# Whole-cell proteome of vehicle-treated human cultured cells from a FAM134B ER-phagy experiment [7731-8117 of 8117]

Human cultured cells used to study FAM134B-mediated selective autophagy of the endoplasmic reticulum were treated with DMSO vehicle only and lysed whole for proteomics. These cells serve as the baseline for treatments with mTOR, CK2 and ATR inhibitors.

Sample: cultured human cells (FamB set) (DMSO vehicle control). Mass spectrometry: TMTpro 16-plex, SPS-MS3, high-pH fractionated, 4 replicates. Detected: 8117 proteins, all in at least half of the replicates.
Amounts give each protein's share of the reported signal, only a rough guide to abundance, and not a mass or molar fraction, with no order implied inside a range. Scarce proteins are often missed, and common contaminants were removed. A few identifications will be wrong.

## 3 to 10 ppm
ADGRA3 (Adhesion G protein-coupled receptor A3)
AGPAT4 (1-acyl-sn-glycerol-3-phosphate acyltransferase delta)
AP5S1 (AP-5 complex subunit sigma-1)
APH1A (Gamma-secretase subunit APH-1A)
ASAP3 (Arf-GAP with SH3 domain, ANK repeat and PH domain-containing protein 3)
ATG14 (Beclin 1-associated autophagy-related key regulator)
ATP13A2 (Polyamine-transporting ATPase 13A2)
ATP2B2 (Plasma membrane calcium-transporting ATPase 2)
ATP2B3 (Plasma membrane calcium-transporting ATPase 3)
ATP6V0A4 (V-type proton ATPase 116 kDa subunit a 4)
BCL7A (B-cell CLL/lymphoma 7 protein family member A)
BLOC1S5 (Biogenesis of lysosome-related organelles complex 1 subunit 5)
BTBD2 (BTB/POZ domain-containing protein 2)
BTRC (F-box/WD repeat-containing protein 1A)
CAMK2B (Calcium/calmodulin-dependent protein kinase type II subunit beta)
CCPG1 (Cell cycle progression protein 1)
CCSER2 (Serine-rich coiled-coil domain-containing protein 2)
CD274 (Programmed cell death 1 ligand 1)
CERS4 (Ceramide synthase 4)
CPAP (Centrosomal P4.1-associated protein)
DCLK1 (Serine/threonine-protein kinase DCLK1)
DDX11 (ATP-dependent DNA helicase DDX11)
DESI2 (Deubiquitinase DESI2)
DGKD (Diacylglycerol kinase delta)
DIPK2A (Divergent protein kinase domain 2A)
DNAH5 (Dynein axonemal heavy chain 5)
ENKD1 (Enkurin domain-containing protein 1)
ERICH1 (Glutamate-rich protein 1)
FBXL17 (F-box/LRR-repeat protein 17)
FBXO5 (F-box only protein 5)
FHIP1A (FHF complex subunit HOOK-interacting protein 1A)
FRY (Protein furry homolog)
FUOM (Fucose mutarotase)
G6PC3 (Glucose-6-phosphatase 3)
GATAD1 (GATA zinc finger domain-containing protein 1)
GK5 (Glycerol kinase 5)
GPR39 (G-protein coupled receptor 39)
HBP1 (HMG box-containing protein 1)
HDDC3 (Guanosine-3',5'-bis(diphosphate) 3'-pyrophosphohydrolase MESH1)
HENMT1 (Small RNA 2'-O-methyltransferase)
HOXB9 (Homeobox protein Hox-B9)
IFIT2 (Interferon-induced protein with tetratricopeptide repeats 2)
IFT70A (Intraflagellar transport protein 70A)
INO80D (INO80 complex subunit D)
IQCA1 (Dynein regulatory complex protein 11)
IQSEC1 (IQ motif and SEC7 domain-containing protein 1)
JMJD4 (2-oxoglutarate and iron-dependent oxygenase JMJD4)
KANK3 (KN motif and ankyrin repeat domain-containing protein 3)
KCTD21 (BTB/POZ domain-containing protein KCTD21)
KIF1A (Kinesin-like protein KIF1A)
KLC3 (Kinesin light chain 3)
KLF13 (Krueppel-like factor 13)
LRRC41 (Leucine-rich repeat-containing protein 41)
LTBP2 (Latent-transforming growth factor beta-binding protein 2)
LYSMD3 (LysM and putative peptidoglycan-binding domain-containing protein 3)
MAN2A2 (Alpha-mannosidase 2x)
MAST2 (Microtubule-associated serine/threonine-protein kinase 2)
MAST3 (Microtubule-associated serine/threonine-protein kinase 3)
MBTD1 (MBT domain-containing protein 1)
MECOM (Histone-lysine N-methyltransferase MECOM)
MEX3D (RNA-binding protein MEX3D)
MFAP3 (Microfibril-associated glycoprotein 3)
MLH3 (DNA mismatch repair protein Mlh3)
MYO7A (Unconventional myosin-VIIa)
MZT2A (Mitotic-spindle organizing protein 2A)
N4BP2L2 (NEDD4-binding protein 2-like 2)
NABP2 (SOSS complex subunit B1)
NACC2 (Nucleus accumbens-associated protein 2)
NAV3 (Neuron navigator 3)
NET1 (Neuroepithelial cell-transforming gene 1 protein)
NPHP4 (Nephrocystin-4)
OLR1 (Oxidized low-density lipoprotein receptor 1)
OSBPL7 (Oxysterol-binding protein-related protein 7)
PBX2 (Pre-B-cell leukemia transcription factor 2)
PCBP4 (Poly(rC)-binding protein 4)
PCDHA12 (Protocadherin alpha-12)
PCOLCE (Procollagen C-endopeptidase enhancer 1)
PDK1 ([Pyruvate dehydrogenase (acetyl-transferring)] kinase isozyme 1, mitochondrial)
PEX10 (Peroxisome biogenesis factor 10)
PEX12 (Peroxisome assembly protein 12)
PFKFB4 (6-phosphofructo-2-kinase/fructose-2,6-bisphosphatase 4)
PJA1 (E3 ubiquitin-protein ligase Praja-1)
PLEKHJ1 (Pleckstrin homology domain-containing family J member 1)
POM121 (Nuclear envelope pore membrane protein POM 121)
PRRX2 (Paired mesoderm homeobox protein 2)
PTP4A3 (Protein tyrosine phosphatase type IVA 3)
PTPRE (Receptor-type tyrosine-protein phosphatase epsilon)
PYGO1 (Pygopus homolog 1)
RAB28 (Ras-related protein Rab-28)
RBPMS2 (RNA-binding protein with multiple splicing 2)
RCOR2 (REST corepressor 2)
RNF115 (E3 ubiquitin-protein ligase RNF115)
RPS6KB2 (Ribosomal protein S6 kinase beta-2)
RUNX3 (Runt-related transcription factor 3)
RUSC1 (AP-4 complex accessory subunit RUSC1)
S100A9 (Protein S100-A9)
SALL4 (Sal-like protein 4)
SELENOM (Selenoprotein M)
SEMA4B (Semaphorin-4B)
SESN1 (Sestrin-1)
SH3GL2 (Endophilin-A1)
SIVA1 (Apoptosis regulatory protein Siva)
SIX5 (Homeobox protein SIX5)
SLC16A2 (Monocarboxylate transporter 8)
SLC25A26 (Mitochondrial S-adenosylmethionine carrier protein)
SLC66A2 (Solute carrier family 66 member 2)
SLC67A1 (Solute carrier family 67 member A1)
SLC6A15 (Sodium-dependent neutral amino acid transporter B(0)AT2)
SMARCD3 (SWI/SNF-related matrix-associated actin-dependent regulator of chromatin subfamily D member 3)
SOX17 (Transcription factor SOX-17)
SP4 (Transcription factor Sp4)
SPANXC (Sperm protein associated with the nucleus on the X chromosome C)
SPEG (Striated muscle preferentially expressed protein kinase)
SYT11 (Synaptotagmin-11)
TAF13 (Transcription initiation factor TFIID subunit 13)
TAPBPL (Tapasin-related protein)
TCEAL2 (Transcription elongation factor A protein-like 2)
TET2 (Methylcytosine dioxygenase TET2)
TGFBR3 (Transforming growth factor beta receptor type 3)
TMEM179B (Transmembrane protein 179B)
TSPAN31 (Tetraspanin-31)
TTC7A (Tetratricopeptide repeat protein 7A)
UBTD2 (Ubiquitin domain-containing protein 2)
VOPP1 (WW domain binding protein VOPP1)
WDR13 (WD repeat-containing protein 13)
WIPI1 (WD repeat domain phosphoinositide-interacting protein 1)
ZBTB38 (Zinc finger and BTB domain-containing protein 38)
ZNF121 (Zinc finger protein 121)
ZNF317 (Zinc finger protein 317)
ZNF722 (Zinc finger protein 722)
ZNF806 (Zinc finger protein 806)
ZNF865 (Zinc finger protein 865)

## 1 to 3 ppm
ABCC3 (ATP-binding cassette sub-family C member 3)
ABCG2 (Broad substrate specificity ATP-binding cassette transporter ABCG2)
ACADL (Long-chain specific acyl-CoA dehydrogenase, mitochondrial)
ACOT1 (Acyl-coenzyme A thioesterase 1)
ACVR2A (Activin receptor type-2A)
ADGRL1 (Adhesion G protein-coupled receptor L1)
ALDH1A1 (Aldehyde dehydrogenase 1A1)
ANKH (Mineralization regulator ANKH)
ANXA8 (Annexin A8)
ARHGAP18 (Rho GTPase-activating protein 18)
ASB1 (Ankyrin repeat and SOCS box protein 1)
ASTE1 (Single-strand DNA endonuclease ASTE1)
ASTN2 (Astrotactin-2)
ATP2A3 (Sarcoplasmic/endoplasmic reticulum calcium ATPase 3)
ATP9B (Probable phospholipid-transporting ATPase IIB)
AXIN1 (Axin-1)
B3GNTL1 (Queuosine-tRNA galactosyltransferase)
BCAR3 (Breast cancer anti-estrogen resistance protein 3)
BHLHE41 (Class E basic helix-loop-helix protein 41)
BNIP3L (BCL2/adenovirus E1B 19 kDa protein-interacting protein 3-like)
C22orf39 (Synaptic plasticity regulator PANTS)
C2CD2L (Phospholipid transfer protein C2CD2L)
C2orf72 (Uncharacterized protein C2orf72)
CABLES2 (CDK5 and ABL1 enzyme substrate 2)
CCDC120 (Coiled-coil domain-containing protein 120)
CDS1 (Phosphatidate cytidylyltransferase 1)
CDT1 (DNA replication factor Cdt1)
COQ4 (Ubiquinone biosynthesis protein COQ4 homolog, mitochondrial)
CST3 (Cystatin-C)
DERPC (Decreased expression in renal and prostate cancer protein)
DGKI (Diacylglycerol kinase iota)
DPP4 (Dipeptidyl peptidase 4)
DTX3 (Probable E3 ubiquitin-protein ligase DTX3)
DUSP19 (Dual specificity protein phosphatase 19)
DXO (Decapping and exoribonuclease protein)
DZIP3 (E3 ubiquitin-protein ligase DZIP3)
EDEM2 (ER degradation-enhancing alpha-mannosidase-like protein 2)
EFNB3 (Ephrin-B3)
EGR1 (Early growth response protein 1)
ENTR1 (Endosome-associated-trafficking regulator 1)
EYA3 (Protein phosphatase EYA3)
FAM204A (Protein FAM204A)
FBF1 (Fas-binding factor 1)
FBXW5 (F-box/WD repeat-containing protein 5)
FER1L4 (Fer-1-like protein 4)
FOXJ3 (Forkhead box protein J3)
FOXL2 (Forkhead box protein L2)
FOXN2 (Forkhead box protein N2)
FOXO3 (Forkhead box protein O3)
FREM2 (FRAS1-related extracellular matrix protein 2)
FRMD4A (FERM domain-containing protein 4A)
GALNT4 (Polypeptide N-acetylgalactosaminyltransferase 4)
GLI4 (Zinc finger protein GLI4)
GNG4 (Guanine nucleotide-binding protein G(I)/G(S)/G(O) subunit gamma-4)
GPD1 (Glycerol-3-phosphate dehydrogenase [NAD(+)], cytoplasmic)
GRK3 (G protein-coupled receptor kinase 3)
HERC3 (Probable E3 ubiquitin-protein ligase HERC3)
HLA-E (HLA class I histocompatibility antigen, alpha chain E)
HLA-G (HLA class I histocompatibility antigen, alpha chain G)
HOXD8 (Homeobox protein Hox-D8)
HOXD9 (Homeobox protein Hox-D9)
HPS1 (BLOC-3 complex member HPS1)
HSPA2 (Heat shock-related 70 kDa protein 2)
HSPBAP1 (HSPB1-associated protein 1)
HTD2 (Hydroxyacyl-thioester dehydratase type 2, mitochondrial)
IFFO2 (Intermediate filament family orphan 2)
IFITM2 (Interferon-induced transmembrane protein 2)
IL27RA (Interleukin-27 receptor subunit alpha)
ILRUN (Protein ILRUN)
INAVA (Innate immunity activator protein)
IRF8 (Interferon regulatory factor 8)
ITPKC (Inositol-trisphosphate 3-kinase C)
JDP2 (Jun dimerization protein 2)
KCTD18 (BTB/POZ domain-containing protein KCTD18)
KDM4B (Lysine-specific demethylase 4B)
KHK (Ketohexokinase)
KLF10 (Krueppel-like factor 10)
KLHL13 (Kelch-like protein 13)
KLHL8 (Kelch-like protein 8)
LIFR (Leukemia inhibitory factor receptor)
LOC102724159 (Uncharacterized protein)
MAFF (Transcription factor MafF)
MAFK (Transcription factor MafK)
MAP3K11 (Mitogen-activated protein kinase kinase kinase 11)
MAPKBP1 (Mitogen-activated protein kinase-binding protein 1)
MAST4 (Microtubule-associated serine/threonine-protein kinase 4)
MCM9 (DNA helicase MCM9)
MEGF8 (Multiple epidermal growth factor-like domains protein 8)
MIGA1 (Mitoguardin 1)
MND1 (Meiotic nuclear division protein 1 homolog)
MPV17L2 (Mpv17-like protein 2)
MTHFD2L (Bifunctional methylenetetrahydrofolate dehydrogenase/cyclohydrolase 2, mitochondrial)
MTMR11 (Myotubularin-related protein 11)
MTMR8 (Phosphatidylinositol-3,5-bisphosphate 3-phosphatase MTMR8)
MTSS2 (Protein MTSS 2)
NAA80 (N-alpha-acetyltransferase 80)
NBEA (Neurobeachin)
NDEL1 (Nuclear distribution protein nudE-like 1)
NDFIP1 (NEDD4 family-interacting protein 1)
NDFIP2 (NEDD4 family-interacting protein 2)
NDUFB2 (NADH dehydrogenase [ubiquinone] 1 beta subcomplex subunit 2, mitochondrial)
NIPSNAP3B (Protein NipSnap homolog 3B)
NOS1 (Nitric oxide synthase 1)
NOS1AP (Carboxyl-terminal PDZ ligand of neuronal nitric oxide synthase protein)
NPTXR (Neuronal pentraxin receptor)
NR1H2 (Oxysterols receptor LXR-beta)
NUDT22 (Uridine diphosphate glucose pyrophosphatase NUDT22)
P4HTM (Transmembrane prolyl 4-hydroxylase)
PABIR1 (PPP2R1A-PPP2R2A-interacting phosphatase regulator 1)
PARD3B (Partitioning defective 3 homolog B)
PBLD (Phenazine biosynthesis-like domain-containing protein)
PCK1 (Phosphoenolpyruvate carboxykinase, cytosolic [GTP])
PCLO (Protein piccolo)
PGK2 (Phosphoglycerate kinase 2)
PHF1 (PHD finger protein 1)
PIGH (Phosphatidylinositol N-acetylglucosaminyltransferase subunit H)
PIK3R3 (Phosphatidylinositol 3-kinase regulatory subunit gamma)
PKN3 (Serine/threonine-protein kinase N3)
PLA2G4C (Cytosolic phospholipase A2 gamma)
PLXNA4 (Plexin-A4)
PMS2CL (Protein PMS2CL)
PNKD (Probable thioesterase PNKD)
PNMA6A (Paraneoplastic antigen-like protein 6A)
POLR3K (DNA-directed RNA polymerase III subunit RPC10)
PPP2R2C (Serine/threonine-protein phosphatase 2A 55 kDa regulatory subunit B gamma isoform)
PPTC7 (Protein phosphatase PTC7 homolog)
PRIMPOL (DNA-directed primase/polymerase protein)
PRKACG (cAMP-dependent protein kinase catalytic subunit gamma)
PRKD3 (Serine/threonine-protein kinase D3)
PRR16 (Protein Largen)
PRR36 (Proline-rich protein 36)
PSMC3IP (Homologous-pairing protein 2 homolog)
RADX (RPA-related protein RADX)
RAI1 (Retinoic acid-induced protein 1)
RASSF3 (Ras association domain-containing protein 3)
RBM24 (RNA-binding protein 24)
RC3H2 (Roquin-2)
REEP1 (Receptor expression-enhancing protein 1)
REV3L (DNA polymerase zeta catalytic subunit)
REXO1 (RNA exonuclease 1 homolog)
RGPD3 (RanBP2-like and GRIP domain-containing protein 3)
RIC8B (Chaperone Ric-8B)
RNF111 (E3 ubiquitin-protein ligase Arkadia)
RNF7 (RING-box protein 2)
ROR1 (Inactive tyrosine-protein kinase transmembrane receptor ROR1)
RP1L1 (Retinitis pigmentosa 1-like 1 protein)
RPL10L (Ribosomal protein uL16-like)
RUBCN (Run domain Beclin-1-interacting and cysteine-rich domain-containing protein)
RYR1 (Ryanodine receptor 1)
SCAND1 (SCAN domain-containing protein 1)
SCAPER (S phase cyclin A-associated protein in the endoplasmic reticulum)
SCN5A (Sodium channel protein type 5 subunit alpha)
SETD5 (Histone-lysine N-methyltransferase SETD5)
SFI1 (Protein SFI1 homolog)
SGSH (N-sulphoglucosamine sulphohydrolase)
SIDT2 (SID1 transmembrane family member 2)
SINHCAF (SIN3-HDAC complex-associated factor)
SLC2A6 (Solute carrier family 2, facilitated glucose transporter member 6)
SLC49A4 (Solute carrier family 49 member 4)
SLC6A12 (Sodium- and chloride-dependent betaine transporter)
SLC6A17 (Sodium-dependent neutral amino acid transporter SLC6A17)
SPIN2B (Spindlin-2B)
SPIRE1 (Protein spire homolog 1)
SPPL3 (Signal peptide peptidase-like 3)
SPRYD3 (SPRY domain-containing protein 3)
SSH1 (Protein phosphatase Slingshot homolog 1)
STRIP2 (Striatin-interacting protein 2)
SYNC (Syncoilin)
TAB3 (TGF-beta-activated kinase 1 and MAP3K7-binding protein 3)
TASP1 (Threonine aspartase 1)
TMEM268 (Transmembrane protein 268)
TMEM51 (Transmembrane protein 51)
TMEM67 (Meckelin)
TMLHE (Trimethyllysine dioxygenase, mitochondrial)
TNFRSF10B (Tumor necrosis factor receptor superfamily member 10B)
TRAPPC14 (Trafficking protein particle complex subunit 14)
TRIM38 (E3 ubiquitin-protein ligase TRIM38)
TRIM41 (E3 ubiquitin-protein ligase TRIM41)
TRPA1 (Transient receptor potential cation channel subfamily A member 1)
TRPM7 (Transient receptor potential cation channel subfamily M member 7)
TTC28 (Tetratricopeptide repeat protein 28)
TTC7B (Tetratricopeptide repeat protein 7B)
TUB (Tubby protein homolog)
TUBE1 (Tubulin epsilon chain)
USP27X (Ubiquitin carboxyl-terminal hydrolase 27)
USP40 (Ubiquitin carboxyl-terminal hydrolase 40)
VAMP1 (Vesicle-associated membrane protein 1)
VGLL4 (Transcription cofactor vestigial-like protein 4)
VWA5B2 (von Willebrand factor A domain-containing protein 5B2)
WASH6P (WAS protein family homolog 6)
WDR83 (WD repeat domain-containing protein 83)
WNK3 (Serine/threonine-protein kinase WNK3)
WNT5B (Protein Wnt-5b)
YIPF6 (Protein YIPF6)
YPEL2 (Protein yippee-like 2)
YY1AP1 (YY1-associated protein 1)
ZBTB4 (Zinc finger and BTB domain-containing protein 4)
ZC3H12C (Probable ribonuclease ZC3H12C)
ZDBF2 (DBF4-type zinc finger-containing protein 2)
ZDHHC23 (Palmitoyltransferase ZDHHC23)
ZFPM1 (Zinc finger protein ZFPM1)
ZFYVE27 (Protrudin)
ZFYVE9 (Zinc finger FYVE domain-containing protein 9)
ZMIZ2 (Zinc finger MIZ domain-containing protein 2)
ZNF195 (Zinc finger protein 195)
ZNF268 (Zinc finger protein 268)
ZNF276 (Zinc finger protein 276)
ZNF280A (Zinc finger protein 280A)
ZNF280B (Zinc finger protein 280B)
ZNF395 (Zinc finger protein 395)
ZNF426 (Zinc finger protein 426)
ZNF480 (Zinc finger protein 480)
ZNF496 (Zinc finger protein 496)
ZNF567 (Zinc finger protein 567)
ZNF628 (Zinc finger protein 628)
ZNF679 (Zinc finger protein 679)
ZNF813 (Zinc finger protein 813)
ZNG1C (Zinc-regulated GTPase metalloprotein activator 1C)
ZNRF1 (E3 ubiquitin-protein ligase ZNRF1)
ZXDA (Zinc finger X-linked protein ZXDA)

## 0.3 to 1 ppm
ACSL6 (Long-chain-fatty-acid--CoA ligase 6)
BEX1 (Protein BEX1)
CACNA1H (Voltage-dependent T-type calcium channel subunit alpha-1H)
CDK18 (Cyclin-dependent kinase 18)
CSRP3 (Cysteine and glycine-rich protein 3)
CYTH2 (Cytohesin-2)
DCUN1D2 (DCN1-like protein 2)
DPY19L4 (Probable C-mannosyltransferase DPY19L4)
ETFBKMT (Electron transfer flavoprotein beta subunit lysine methyltransferase)
FAAP20 (Fanconi anemia core complex-associated protein 20)
GPANK1 (G patch domain and ankyrin repeat-containing protein 1)
GRAMD4 (GRAM domain-containing protein 4)
LAMA3 (Laminin subunit alpha-3)
MARCHF7 (E3 ubiquitin-protein ligase MARCHF7)
MBNL3 (Muscleblind-like protein 3)
MKRN3 (E3 ubiquitin-protein ligase makorin-3)
MYO1F (Unconventional myosin-If)
NRGN (Neurogranin)
P2RX4 (P2X purinoceptor 4)
PEX26 (Peroxisome assembly protein 26)
PHETA2 (Sesquipedalian-2)
PWWP2B (PWWP domain-containing protein 2B)
RANBP17 (Ran-binding protein 17)
REPS2 (RalBP1-associated Eps domain-containing protein 2)
SCEL (Sciellin)
SLC43A1 (Large neutral amino acids transporter small subunit 3)
SLFN12 (Ribonuclease SLFN12)
SP8 (Transcription factor Sp8)
TBC1D31 (TBC1 domain family member 31)
TCHP (Trichoplein keratin filament-binding protein)
TMEM45A (Transmembrane protein 45A)
TNRC6C (Trinucleotide repeat-containing gene 6C protein)
TOR2A (Torsin-2A)
TTC3 (E3 ubiquitin-protein ligase TTC3)
ZNF623 (Zinc finger protein 623)